LEFTY1 (Left-right determination factor 1), Homo sapiens

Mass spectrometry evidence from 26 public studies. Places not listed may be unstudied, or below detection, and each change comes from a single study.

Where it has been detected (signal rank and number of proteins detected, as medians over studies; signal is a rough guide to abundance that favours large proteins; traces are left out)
ovarian carcinoma  #350 of 4400 (1 study)
trophectoderm-like cells  #1000 of 8600 (1 study)
seminal plasma  #320 of 780 (1 study)
sperm  #790 of 3300 (4 studies, 180 to 1400)
semen  #590 of 1800 (1 study)
rectal cancer  #1200 of 4000 (1 study)
pluripotent stem cells  #1800 of 5600 (1 study)
pancreas  #2600 of 6200 (1 study)
iPSC-derived cardioids  #2300 of 4600 (1 study)
colorectal tumor  #3900 of 10000 (1 study)
pancreatic stroma  #2900 of 5300 (1 study)
induced pluripotent stem cells  #3600 of 8000 (4 studies, 2400 to 4500)
colon  #2800 of 4800 (1 study)
liver metastasis  #3700 of 7000 (1 study)
exocrine pancreas parenchyma  #3400 of 5900 (1 study)
embryoid bodies  #4600 of 9500 (1 study)
induced hepatocytes  #3700 of 5900 (1 study)
colon goblet cells  #4200 of 6800 (1 study)
colon organoids  #4200 of 6800 (1 study)
iPSC-derived cardiomyocytes  #6100 of 11000 (1 study)

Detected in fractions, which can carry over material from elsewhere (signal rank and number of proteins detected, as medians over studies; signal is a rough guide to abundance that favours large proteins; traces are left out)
induced pluripotent stem cells, culture medium  #390 of 1600 (1 study)

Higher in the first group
serum-free conditioned medium of human HTB94 chondrosarcoma cells | ADAM15 siRNA knockdown vs non-targeting control siRNA | 3.2x (n=3)
induced hepatocytes differentiated from human iPSCs in culture vs human induced pluripotent stem cells | induced hepatocytes vs iPSCs, both control | quantified only in iHep control (n=5)
human Ff-I01 iPSCs differentiated into hepatocyte-like cells in 2D culture | day 4 of differentiation vs day 0 iPSCs | 33x (n=2)
human Ff-I01 iPSCs differentiated into hepatocyte-like cells in 2D culture | day 7 of differentiation vs day 0 iPSCs | 23x (n=3)
human Ff-I01 iPSCs differentiated into hepatocyte-like cells in 2D culture | day 9 of differentiation vs day 0 iPSCs | 10x (n=3)
human Ff-I01 iPSCs differentiated into hepatocyte-like cells in 2D culture | day 11 of differentiation vs day 0 iPSCs | 9.9x (n=3); this study has 3 more such comparisons

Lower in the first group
human hiPSC-derived Ngn2-induced neurons vs human hiPSCs | Ngn2-induced neurons (18 days) vs hiPSCs | 19x (n=2)
human iPSC-derived cells carrying doxycycline-inducible NGN2, cultured feeder-free | day 7 of neuronal induction vs undifferentiated iPSCs | quantified only in iPSC (n=3)
human iPSC-derived cells carrying doxycycline-inducible NGN2, cultured feeder-free | day 14 of neuronal induction vs undifferentiated iPSCs | quantified only in iPSC (n=3)
human induced pluripotent stem cells differentiated into keratinocytes in culture | day 17 of differentiation vs day 0 | quantified only in Day 0 (n=5)
human naive pluripotent stem cells differentiated in 2D culture toward trophectoderm | 2% DMSO vs N2B27 medium without DMSO | 3.5x